# mukE (Chromosome partition protein MukE) in Escherichia coli [P22524]

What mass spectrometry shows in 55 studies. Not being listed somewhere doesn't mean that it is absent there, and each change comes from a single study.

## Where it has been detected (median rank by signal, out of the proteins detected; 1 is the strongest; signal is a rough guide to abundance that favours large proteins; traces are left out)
• cultured cells (Escherichia coli with Eggerthella lenta) | no. 180 of 1300 (1 study)
• cultured cells (Escherichia coli with Escherichia virus T7) | no. 720 of 2700 (1 study)
• adhered cells | no. 650 of 1000 (1 study)
• cultured cells (Escherichia coli with Escherichia phage hildybeyeler) | no. 990 of 2400 (1 study)
• cultured cells | no. 930 of 1900 (46 studies, middle half 710 to 1100)
• cultured cells (Escherichia coli with Piromyces finnis) | no. 920 of 1600 (1 study)
• biofilm | no. 1200 of 2400 (1 study)

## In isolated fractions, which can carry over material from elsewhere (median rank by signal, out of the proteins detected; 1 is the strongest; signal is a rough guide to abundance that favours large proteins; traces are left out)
• cultured cells, 50S ribosomal subunits | no. 62 of 560 (1 study)
• cultured cells, 20S particles | no. 280 of 1100 (1 study)
• cultured cells, soluble high molecular weight fraction | no. 420 of 1800 (1 study)

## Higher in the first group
• Escherichia coli W3110 Δrha cells carrying a rhamnose-inducible expression vector, grown in LB; periplasmic hGH production (DsbA signal peptide) vs empty vector: 2.1x (n=3)
• Escherichia coli W3110 Δrha cells carrying a rhamnose-inducible expression vector, grown in LB; periplasmic hGH production (Hbp signal peptide) vs empty vector: 1.5x (n=3)
• Escherichia coli K-12 MG1655 cells grown in Gutnick minimal medium and nitrogen-starved for 24 h; sdsR deletion vs wild type: 1.4x (n=3)
• Escherichia coli K-12 MG1655 cells grown in Gutnick minimal medium and nitrogen-starved for 24 h; hfq deletion vs wild type: 1.8x (n=3)
• formatotrophic engineered Escherichia coli strains carrying a mevalonate pathway plasmid, grown on formate and glucose; K4M-derived strains (cnFDH) vs K4e parent (psFDH), during mevalonate production: 2.5x (n=4)
• engineered formatotrophic Escherichia coli K4 strains carrying the mevalonate pathway plasmid; K4M* strain vs K4e parental strain, during mevalonate production: 2.4x (n=4)
• engineered formatotrophic Escherichia coli K4 strains carrying the mevalonate pathway plasmid; evolved K4Me1 vs K4e parental strain, during mevalonate production: 2.1x (n=4)
• engineered formatotrophic Escherichia coli K4 strains carrying the mevalonate pathway plasmid; evolved K4Me2 vs K4e parental strain, during mevalonate production: 3.1x (n=4)

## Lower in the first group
• Escherichia coli MG1655 cells grown in LB; dnaKJ deletion vs wild type: 1.8x (n=2)
• Escherichia coli K-12 DH5α cells grown in M9LB medium; exponential phase vs lag phase: 1.3x (n=3)
• Escherichia coli ATCC 25922 grown to early stationary phase in Mueller-Hinton broth; nitroxoline-resistant mutant M7 vs wild type: 1.6x (n=4)